# SCO2666 – Serine/threonine-protein kinase PknG, Streptomyces coelicolor

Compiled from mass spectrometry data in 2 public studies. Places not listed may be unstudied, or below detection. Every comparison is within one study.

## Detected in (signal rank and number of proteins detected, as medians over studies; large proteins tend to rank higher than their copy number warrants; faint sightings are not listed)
• cultured cells [#950 of 2100 (2 studies, 870 to 1000)]

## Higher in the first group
• Streptomyces coelicolor colonies grown on SFM agar; strain 2H1A vs wild type: 1.5-fold (n=3)

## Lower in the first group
• Streptomyces coelicolor colonies grown on SFM agar; strain 2H1I vs wild type: 2.2-fold (n=3)
• Streptomyces coelicolor colonies grown on SFM agar; strain 9H1A vs wild type: 1.9-fold (n=3)